# dpy-18 – Prolyl 4-hydroxylase subunit alpha-1 in Caenorhabditis elegans

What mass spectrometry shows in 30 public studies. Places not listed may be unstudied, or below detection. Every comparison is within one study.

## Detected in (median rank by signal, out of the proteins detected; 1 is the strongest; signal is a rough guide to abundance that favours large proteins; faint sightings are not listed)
L4 larva | #390 of 3800 (2 studies, 280 to 490)
larva | #390 of 3300 (1 study)
whole animal | #560 of 4700 (4 studies, 440 to 1200)
young adult | #560 of 3000 (4 studies, 200 to 690)
whole body | #820 of 5100 (7 studies, 390 to 2000)
whole organism | #850 of 4100 (6 studies, 660 to 1700)
adult worm | #630 of 2100 (1 study)
dauer larva | #820 of 3100 (1 study)
whole worm | #790 of 1400 (1 study)
embryo | #940 of 1900 (1 study)
gravid adult | #1700 of 3400 (1 study)

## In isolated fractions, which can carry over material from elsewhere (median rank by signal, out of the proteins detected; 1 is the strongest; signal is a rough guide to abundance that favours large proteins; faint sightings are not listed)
L4 larva, mitochondria | #240 of 5900 (1 study)
whole animal, polysomes | #550 of 2900 (1 study)
whole animal, insoluble fraction | #750 of 3900 (1 study)
whole-animal lysate, insoluble fraction | #720 of 2700 (1 study)
whole-animal lysate, soluble fraction | #1100 of 4000 (1 study)

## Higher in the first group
L3 larvae (exiting dauer) vs dauer larvae [whole daf-2(e1370) mutant Caenorhabditis elegans larvae]: 3.1-fold (n=3)
added Sip1 vs no added chaperone [insoluble fraction of lysate from non-synchronized hsp-17 deletion Caenorhabditis elegans heated at 37 °C]: 1.7-fold (n=4)
vhl-1(ok161) mutant vs wild type [young adult Caenorhabditis elegans worms]: 2.2-fold (n=3)

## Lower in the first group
adult day 10 vs adult day 1 [single whole adult Caenorhabditis elegans worms]: 4.9-fold (n=10)
adult day 5 vs adult day 1 [single whole adult Caenorhabditis elegans worms]: 2.5-fold (n=11)
adult day 10 vs adult day 5 [single whole adult Caenorhabditis elegans worms]: 2-fold (n=10)
day 5 vs day 1 of adulthood, wild type [whole adult C. elegans worms]: 2-fold (n=4)
day 15 vs day 1 of adulthood, wild type [whole adult C. elegans worms]: 3-fold (n=4)
200 µg/mL silica nanoparticles vs water mock control [whole 4-day-old adult Caenorhabditis elegans EG1285 unc-47p::GFP GABAergic reporter worms]: 2.6-fold (n=6)
cisplatin (300 ug/ml, 6 h) vs untreated [1-day-old adult Caenorhabditis elegans wild-type worms]: 1.5-fold (n=4)
cisplatin (300 ug/ml, 6 h) vs untreated, in sek-1 mutants [1-day-old adult Caenorhabditis elegans sek-1 mutant worms]: 1.7-fold (n=4)

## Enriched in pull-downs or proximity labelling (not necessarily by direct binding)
ENDU-2::EGFP pull-down vs control pull-down [anti-GFP immunoprecipitates from Caenorhabditis elegans animals]: 11-fold (n=2)